# LOC_Os03g26960, Expressed protein in Oryza sativa

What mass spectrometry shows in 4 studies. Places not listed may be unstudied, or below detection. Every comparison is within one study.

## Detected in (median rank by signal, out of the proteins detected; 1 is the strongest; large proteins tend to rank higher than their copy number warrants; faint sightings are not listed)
- cultured cells: #320 of 1900 (1 study)
- leaf (Oryza sativa with Magnaporthe oryzae): #1400 of 2300 (1 study)
- leaf: #2900 of 7500 (3 studies, 1700 to 4000)
- seed: #3100 of 6000 (1 study)